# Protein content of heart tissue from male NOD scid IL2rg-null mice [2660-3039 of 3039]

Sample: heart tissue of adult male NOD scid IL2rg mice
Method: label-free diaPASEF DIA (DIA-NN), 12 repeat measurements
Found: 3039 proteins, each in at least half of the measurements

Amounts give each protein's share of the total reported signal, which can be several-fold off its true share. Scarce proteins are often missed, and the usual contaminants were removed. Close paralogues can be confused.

| rank | gene name | share (ppm) | detected in |
| --- | --- | --- | --- |
| 2660 | Ccdc25 | 17 | 12/12 |
| 2661 | Parp1 | 17 | 12/12 |
| 2662 | Ptpmt1 | 17 | 12/12 |
| 2663 | Lsm7 | 17 | 12/12 |
| 2664 | Golga3 | 17 | 12/12 |
| 2665 | Snx27 | 17 | 12/12 |
| 2666 | Brk1 | 17 | 12/12 |
| 2667 | Dcaf6 | 17 | 12/12 |
| 2668 | Naa50 | 17 | 12/12 |
| 2669 | Edc4 | 17 | 12/12 |
| 2670 | Serpinf1 | 17 | 12/12 |
| 2671 | Man2c1 | 17 | 12/12 |
| 2672 | Gmpr2 | 17 | 12/12 |
| 2673 | Mia3 | 17 | 12/12 |
| 2674 | Kcmf1 | 17 | 10/12 |
| 2675 | COA4 | 17 | 12/12 |
| 2676 | Nck1 | 17 | 12/12 |
| 2677 | Dynlt1 | 17 | 12/12 |
| 2678 | Exoc4 | 17 | 12/12 |
| 2679 | Ado | 17 | 12/12 |
| 2680 | Gpam | 16 | 12/12 |
| 2681 | Pde6d | 16 | 12/12 |
| 2682 | Rps6ka3 | 16 | 12/12 |
| 2683 | Snapin | 16 | 12/12 |
| 2684 | Lxn | 16 | 12/12 |
| 2685 | Hdac6 | 16 | 12/12 |
| 2686 | Ehd3 | 16 | 11/12 |
| 2687 | Spta1 | 16 | 12/12 |
| 2688 | Trmt10c | 16 | 12/12 |
| 2689 | Ctsl | 16 | 12/12 |
| 2690 | Dnajc3 | 16 | 12/12 |
| 2691 | Ap3b1 | 16 | 12/12 |
| 2692 | Numa1 | 16 | 12/12 |
| 2693 | Ciao3 | 16 | 12/12 |
| 2694 | Agpat5 | 16 | 12/12 |
| 2695 | Stk38l | 16 | 12/12 |
| 2696 | Fbn1 | 16 | 12/12 |
| 2697 | Ifitm3 | 16 | 12/12 |
| 2698 | Gng10 | 16 | 12/12 |
| 2699 | Appl2 | 16 | 12/12 |
| 2700 | Map2k3 | 16 | 12/12 |
| 2701 | Selenoi | 16 | 10/12 |
| 2702 | Eif4e3 | 16 | 12/12 |
| 2703 | Basp1 | 16 | 12/12 |
| 2704 | Tgfb1i1 | 16 | 12/12 |
| 2705 | Ist1 | 16 | 12/12 |
| 2706 | Sec62 | 16 | 12/12 |
| 2707 | Exoc8 | 16 | 12/12 |
| 2708 | Bola2 | 16 | 12/12 |
| 2709 | Chtop | 16 | 12/12 |
| 2710 | Parp3 | 16 | 12/12 |
| 2711 | Diablo | 16 | 12/12 |
| 2712 | Ctdsp1 | 16 | 10/12 |
| 2713 | Rab3ip | 16 | 12/12 |
| 2714 | Brox | 16 | 12/12 |
| 2715 | Pdcl3 | 16 | 11/12 |
| 2716 | Slc25a24 | 16 | 12/12 |
| 2717 | Stk38 | 16 | 12/12 |
| 2718 | Sun2 | 16 | 12/12 |
| 2719 | Acot8 | 16 | 12/12 |
| 2720 | Tjp2 | 16 | 12/12 |
| 2721 | Itga2b | 16 | 12/12 |
| 2722 | C9 | 16 | 12/12 |
| 2723 | Ccdc22 | 16 | 12/12 |
| 2724 | Sfpq | 16 | 12/12 |
| 2725 | Cdk5rap3 | 16 | 12/12 |
| 2726 | Sf3a1 | 16 | 11/12 |
| 2727 | Vac14 | 15 | 12/12 |
| 2728 | Commd9 | 15 | 12/12 |
| 2729 | Igfals | 15 | 11/12 |
| 2730 | Dab2 | 15 | 12/12 |
| 2731 | Cars1 | 15 | 12/12 |
| 2732 | Actl6a | 15 | 12/12 |
| 2733 | Bet1 | 15 | 12/12 |
| 2734 | Abraxas2 | 15 | 12/12 |
| 2735 | Ablim1 | 15 | 12/12 |
| 2736 | Smap2 | 15 | 12/12 |
| 2737 | Gcn1 | 15 | 12/12 |
| 2738 | Nt5c3b | 15 | 12/12 |
| 2739 | Oxr1 | 15 | 12/12 |
| 2740 | Tbc1d9b | 15 | 12/12 |
| 2741 | Rabggtb | 15 | 12/12 |
| 2742 | H6pd | 15 | 12/12 |
| 2743 | Abhd6 | 15 | 12/12 |
| 2744 | Capn7 | 15 | 12/12 |
| 2745 | Akr1e2 | 15 | 12/12 |
| 2746 | Erc1 | 15 | 12/12 |
| 2747 | Epn2 | 15 | 12/12 |
| 2748 | Gmppa | 15 | 12/12 |
| 2749 | Lyn | 15 | 12/12 |
| 2750 | Ppox | 15 | 12/12 |
| 2751 | Stam | 15 | 12/12 |
| 2752 | Lipt1 | 15 | 12/12 |
| 2753 | Pald1 | 15 | 12/12 |
| 2754 | Otud4 | 15 | 12/12 |
| 2755 | Usp47 | 15 | 12/12 |
| 2756 | Atg4b | 15 | 12/12 |
| 2757 | Gapvd1 | 15 | 12/12 |
| 2758 | Gtpbp1 | 15 | 12/12 |
| 2759 | Mia2 | 15 | 12/12 |
| 2760 | Ccdc43 | 15 | 12/12 |
| 2761 | Fhl3 | 15 | 11/12 |
| 2762 | Eipr1 | 15 | 12/12 |
| 2763 | C8b | 15 | 12/12 |
| 2764 | Chmp6 | 15 | 11/12 |
| 2765 | Abcd1 | 15 | 12/12 |
| 2766 | Ralb | 15 | 12/12 |
| 2767 | Nde1 | 15 | 12/12 |
| 2768 | Pxn | 15 | 12/12 |
| 2769 | Hax1 | 15 | 11/12 |
| 2770 | Alas1 | 15 | 12/12 |
| 2771 | Cdc42ep1 | 15 | 12/12 |
| 2772 | Mtrf1l | 15 | 12/12 |
| 2773 | Gclc | 15 | 12/12 |
| 2774 | Tmem43 | 14 | 12/12 |
| 2775 | Ccdc127 | 14 | 12/12 |
| 2776 | Ccar2 | 14 | 12/12 |
| 2777 | Cutc | 14 | 12/12 |
| 2778 | Eif2b4 | 14 | 12/12 |
| 2779 | Apob | 14 | 12/12 |
| 2780 | Coasy | 14 | 12/12 |
| 2781 | Gna13 | 14 | 12/12 |
| 2782 | Pde4a | 14 | 10/12 |
| 2783 | Psph | 14 | 12/12 |
| 2784 | Ap3m1 | 14 | 12/12 |
| 2785 | Prkacb | 14 | 12/12 |
| 2786 | U2af1 | 14 | 12/12 |
| 2787 | Hkdc1 | 14 | 8/12 |
| 2788 | Chkb | 14 | 12/12 |
| 2789 | F13b | 14 | 12/12 |
| 2790 | Uchl5 | 14 | 12/12 |
| 2791 | Ap1s1 | 14 | 12/12 |
| 2792 | Dohh | 14 | 8/12 |
| 2793 | Maoa | 14 | 12/12 |
| 2794 | Gga1 | 14 | 12/12 |
| 2795 | Ube2o | 14 | 12/12 |
| 2796 | Gosr2 | 14 | 11/12 |
| 2797 | Rilpl1 | 14 | 12/12 |
| 2798 | Rigi | 14 | 12/12 |
| 2799 | Abhd12 | 14 | 12/12 |
| 2800 | Srrt | 14 | 12/12 |
| 2801 | Spcs3 | 14 | 12/12 |
| 2802 | Aimp2 | 14 | 12/12 |
| 2803 | Sart3 | 14 | 12/12 |
| 2804 | Sparc | 14 | 12/12 |
| 2805 | Ntaq1 | 14 | 12/12 |
| 2806 | Cyp20a1 | 13 | 12/12 |
| 2807 | Ccdc141 | 13 | 12/12 |
| 2808 | Ubr3 | 13 | 12/12 |
| 2809 | Akt2 | 13 | 12/12 |
| 2810 | Fkbp7 | 13 | 12/12 |
| 2811 | Plod1 | 13 | 12/12 |
| 2812 | Vps37b | 13 | 12/12 |
| 2813 | Pitpnb | 13 | 12/12 |
| 2814 | Hycc1 | 13 | 12/12 |
| 2815 | Stim1 | 13 | 12/12 |
| 2816 | Pef1 | 13 | 12/12 |
| 2817 | Nccrp1 | 13 | 11/12 |
| 2818 | Aspn | 13 | 12/12 |
| 2819 | Aldh1l1 | 13 | 12/12 |
| 2820 | Clcc1 | 13 | 12/12 |
| 2821 | Smyd5 | 13 | 12/12 |
| 2822 | Ubqln2 | 13 | 11/12 |
| 2823 | Vps35l | 13 | 12/12 |
| 2824 | Pcna | 13 | 12/12 |
| 2825 | Efl1 | 13 | 12/12 |
| 2826 | Tial1 | 13 | 12/12 |
| 2827 | Hacl1 | 13 | 12/12 |
| 2828 | Ubap2 | 13 | 12/12 |
| 2829 | Rap1gap2 | 13 | 12/12 |
| 2830 | Pgs1 | 13 | 12/12 |
| 2831 | Ipo4 | 13 | 12/12 |
| 2832 | Bub3 | 13 | 12/12 |
| 2833 | Txndc15 | 13 | 12/12 |
| 2834 | Uba7 | 13 | 12/12 |
| 2835 | Atg3 | 13 | 12/12 |
| 2836 | Gripap1 | 13 | 12/12 |
| 2837 | Cbr3 | 13 | 12/12 |
| 2838 | Nup85 | 13 | 10/12 |
| 2839 | Fnta | 13 | 6/12 |
| 2840 | Nr3c1 | 13 | 12/12 |
| 2841 | Sirt4 | 13 | 12/12 |
| 2842 | Pisd | 13 | 12/12 |
| 2843 | Homer2 | 13 | 11/12 |
| 2844 | Vps4a | 13 | 12/12 |
| 2845 | Prepl | 13 | 12/12 |
| 2846 | Mpp7 | 13 | 12/12 |
| 2847 | Antkmt | 13 | 12/12 |
| 2848 | Mta2 | 12 | 12/12 |
| 2849 | Vars2 | 12 | 12/12 |
| 2850 | Ednra | 12 | 12/12 |
| 2851 | Adam10 | 12 | 12/12 |
| 2852 | Rcc2 | 12 | 12/12 |
| 2853 | Abcf3 | 12 | 12/12 |
| 2854 | Golga2 | 12 | 11/12 |
| 2855 | Coa5 | 12 | 12/12 |
| 2856 | Rae1 | 12 | 12/12 |
| 2857 | Trim25 | 12 | 12/12 |
| 2858 | Bclaf1 | 12 | 12/12 |
| 2859 | Acat2 | 12 | 12/12 |
| 2860 | Mybphl | 12 | 12/12 |
| 2861 | Arhgef10l | 12 | 12/12 |
| 2862 | Dctn5 | 12 | 8/12 |
| 2863 | Sntb1 | 12 | 12/12 |
| 2864 | Mtor | 12 | 12/12 |
| 2865 | Ilf2 | 12 | 12/12 |
| 2866 | Synj1 | 12 | 12/12 |
| 2867 | Ppfibp1 | 12 | 12/12 |
| 2868 | Pacs1 | 12 | 12/12 |
| 2869 | Asb2 | 11 | 12/12 |
| 2870 | Saraf | 11 | 12/12 |
| 2871 | Eif2b2 | 11 | 12/12 |
| 2872 | Entpd5 | 11 | 11/12 |
| 2873 | Aars2 | 11 | 11/12 |
| 2874 | Sorbs3 | 11 | 12/12 |
| 2875 | Sec24a | 11 | 12/12 |
| 2876 | Endod1 | 11 | 12/12 |
| 2877 | Snx9 | 11 | 12/12 |
| 2878 | Gbp7 | 11 | 12/12 |
| 2879 | Saa4 | 11 | 11/12 |
| 2880 | Stard7 | 11 | 12/12 |
| 2881 | Lonp2 | 11 | 12/12 |
| 2882 | Ipo9 | 11 | 12/12 |
| 2883 | Nup54 | 11 | 12/12 |
| 2884 | Znf428 | 11 | 12/12 |
| 2885 | Phkg1 | 11 | 11/12 |
| 2886 | Ntn1 | 11 | 12/12 |
| 2887 | Vcan | 11 | 12/12 |
| 2888 | Klc4 | 11 | 12/12 |
| 2889 | Rab3gap1 | 11 | 12/12 |
| 2890 | Cnot1 | 11 | 12/12 |
| 2891 | Fastkd2 | 11 | 11/12 |
| 2892 | Sec63 | 11 | 12/12 |
| 2893 | Dnajc8 | 11 | 12/12 |
| 2894 | Zc3h15 | 11 | 12/12 |
| 2895 | Fxr2 | 11 | 12/12 |
| 2896 | Babam2 | 11 | 12/12 |
| 2897 | Ssu72 | 11 | 9/12 |
| 2898 | Pnkp | 11 | 10/12 |
| 2899 | Ankfy1 | 11 | 12/12 |
| 2900 | Ubxn6 | 11 | 12/12 |
| 2901 | Slc27a4 | 11 | 12/12 |
| 2902 | Alpk3 | 10 | 12/12 |
| 2903 | Armc8 | 10 | 12/12 |
| 2904 | Pcsk1n | 10 | 12/12 |
| 2905 | Srp14 | 10 | 11/12 |
| 2906 | Osbpl9 | 10 | 12/12 |
| 2907 | Ufsp2 | 10 | 12/12 |
| 2908 | Ptpn23 | 10 | 12/12 |
| 2909 | Ddx21 | 10 | 12/12 |
| 2910 | Mef2d | 10 | 12/12 |
| 2911 | Armc6 | 10 | 12/12 |
| 2912 | Nup62 | 10 | 12/12 |
| 2913 | Stab1 | 10 | 12/12 |
| 2914 | Rock1 | 9.9 | 12/12 |
| 2915 | Slc25a19 | 9.9 | 10/12 |
| 2916 | Usp19 | 9.8 | 12/12 |
| 2917 | Rprd1b | 9.7 | 12/12 |
| 2918 | Chac2 | 9.7 | 12/12 |
| 2919 | Snap47 | 9.7 | 12/12 |
| 2920 | Upp1 | 9.6 | 12/12 |
| 2921 | Dpp9 | 9.6 | 12/12 |
| 2922 | Gbf1 | 9.5 | 12/12 |
| 2923 | Trappc10 | 9.5 | 12/12 |
| 2924 | Fbl | 9.5 | 12/12 |
| 2925 | Rpa2 | 9.4 | 8/12 |
| 2926 | C8a | 9.4 | 12/12 |
| 2927 | Oard1 | 9.4 | 10/12 |
| 2928 | Fry | 9.3 | 12/12 |
| 2929 | Tbcd | 9.3 | 12/12 |
| 2930 | Vps45 | 9.2 | 12/12 |
| 2931 | Adcy6 | 9.2 | 12/12 |
| 2932 | C1qtnf9 | 9.1 | 12/12 |
| 2933 | Cd2ap | 9.1 | 12/12 |
| 2934 | Celf1 | 9.1 | 12/12 |
| 2935 | Htatsf1 | 9.1 | 12/12 |
| 2936 | Nucks1 | 9.1 | 12/12 |
| 2937 | Rptor | 9.1 | 12/12 |
| 2938 | Mark2 | 9 | 12/12 |
| 2939 | Trip6 | 9 | 12/12 |
| 2940 | Pnpla2 | 8.9 | 12/12 |
| 2941 | Fbxo30 | 8.8 | 11/12 |
| 2942 | Dusp23 | 8.8 | 12/12 |
| 2943 | Rcn2 | 8.8 | 10/12 |
| 2944 | Akap8 | 8.8 | 12/12 |
| 2945 | Prune2 | 8.8 | 12/12 |
| 2946 | Rbm12 | 8.8 | 12/12 |
| 2947 | Yipf5 | 8.7 | 12/12 |
| 2948 | Rab3gap2 | 8.7 | 12/12 |
| 2949 | Ctnnbl1 | 8.6 | 12/12 |
| 2950 | Yif1b | 8.6 | 12/12 |
| 2951 | Hcfc1 | 8.5 | 12/12 |
| 2952 | Cox16 | 8.5 | 7/12 |
| 2953 | Skic8 | 8.4 | 11/12 |
| 2954 | Lrba | 8.4 | 12/12 |
| 2955 | Tsnax | 8.4 | 8/12 |
| 2956 | Stat5a | 8.4 | 12/12 |
| 2957 | Ugdh | 8.3 | 12/12 |
| 2958 | Phf5a | 8.3 | 12/12 |
| 2959 | Tmem135 | 8.3 | 7/12 |
| 2960 | Rnase4 | 8.3 | 12/12 |
| 2961 | Vps33b | 8.3 | 12/12 |
| 2962 | Trim3 | 8.2 | 12/12 |
| 2963 | Wdr45b | 8.2 | 11/12 |
| 2964 | Ggact | 8.2 | 12/12 |
| 2965 | Abcb1a | 8.2 | 12/12 |
| 2966 | F9 | 8.2 | 11/12 |
| 2967 | Agrn | 8.2 | 12/12 |
| 2968 | Glyr1 | 8.1 | 11/12 |
| 2969 | Ppp6r1 | 8.1 | 12/12 |
| 2970 | Eif4a3 | 8.1 | 12/12 |
| 2971 | Ufsp1 | 8 | 12/12 |
| 2972 | Mlst8 | 7.9 | 12/12 |
| 2973 | Pde3a | 7.9 | 12/12 |
| 2974 | Snrpg | 7.8 | 9/12 |
| 2975 | Ccdc93 | 7.8 | 11/12 |
| 2976 | Obsl1 | 7.8 | 12/12 |
| 2977 | Tmem38b | 7.7 | 12/12 |
| 2978 | Dpp4 | 7.7 | 11/12 |
| 2979 | Cryl1 | 7.7 | 12/12 |
| 2980 | Slc25a32 | 7.6 | 11/12 |
| 2981 | Hacd3 | 7.5 | 12/12 |
| 2982 | Aktip | 7.5 | 10/12 |
| 2983 | Smarcc2 | 7.5 | 10/12 |
| 2984 | Ndufaf7 | 7.5 | 12/12 |
| 2985 | Csnk1a1 | 7.5 | 12/12 |
| 2986 | Gstm6 | 7.4 | 10/12 |
| 2987 | Dennd4c | 7.3 | 12/12 |
| 2988 | Fsd2 | 7.3 | 12/12 |
| 2989 | Niban1 | 7.2 | 12/12 |
| 2990 | Alkbh7 | 7.2 | 11/12 |
| 2991 | Stau1 | 7.1 | 11/12 |
| 2992 | Lrrc1 | 7.1 | 10/12 |
| 2993 | Hnrnpdl | 7 | 11/12 |
| 2994 | Tapbp | 6.9 | 12/12 |
| 2995 | Xrn2 | 6.8 | 12/12 |
| 2996 | Fbln2 | 6.7 | 11/12 |
| 2997 | Oga | 6.7 | 12/12 |
| 2998 | Niban2 | 6.6 | 10/12 |
| 2999 | Pdxdc1 | 6.6 | 10/12 |
| 3000 | Ahsp | 6.5 | 8/12 |
| 3001 | Npc1 | 6.4 | 12/12 |
| 3002 | Wars2 | 6.4 | 8/12 |
| 3003 | Szrd1 | 6.3 | 11/12 |
| 3004 | Grk6 | 6.2 | 11/12 |
| 3005 | Borcs6 | 6.1 | 7/12 |
| 3006 | Lmf1 | 6.1 | 12/12 |
| 3007 | Git2 | 6 | 12/12 |
| 3008 | Smarca5 | 5.9 | 8/12 |
| 3009 | Osbpl8 | 5.9 | 12/12 |
| 3010 | Fmo5 | 5.9 | 12/12 |
| 3011 | Puf60 | 5.8 | 12/12 |
| 3012 | Gpc4 | 5.8 | 11/12 |
| 3013 | Plxdc2 | 5.7 | 12/12 |
| 3014 | Adam9 | 5.7 | 11/12 |
| 3015 | Atg7 | 5.7 | 7/12 |
| 3016 | Tcea3 | 5.6 | 12/12 |
| 3017 | Cad | 5.5 | 12/12 |
| 3018 | Lama5 | 5.4 | 12/12 |
| 3019 | Exosc4 | 5.4 | 10/12 |
| 3020 | Atxn2l | 5.3 | 12/12 |
| 3021 | Tubb1 | 5.2 | 12/12 |
| 3022 | H2az1 | 5.1 | 11/12 |
| 3023 | Syn1 | 5.1 | 12/12 |
| 3024 | Kcnk3 | 5.1 | 12/12 |
| 3025 | Rpa3 | 5 | 9/12 |
| 3026 | Tp53rkb | 5 | 11/12 |
| 3027 | Arih2 | 4.7 | 12/12 |
| 3028 | Cpeb3 | 4.5 | 12/12 |
| 3029 | Plvap | 4.5 | 7/12 |
| 3030 | Q8C3W1 | 4.3 | 12/12 |
| 3031 | Hikeshi | 3.9 | 6/12 |
| 3032 | Exoc2 | 3.8 | 9/12 |
| 3033 | Ppp1r14b | 3.6 | 11/12 |
| 3034 | Nfia | 3.4 | 12/12 |
| 3035 | Mrc2 | 3.3 | 10/12 |
| 3036 | Ric8a | 3 | 9/12 |
| 3037 | Rps6ka5 | 2.2 | 8/12 |
| 3038 | Tspo | 2.1 | 9/12 |
| 3039 | Mocs1 | 1.4 | 7/12 |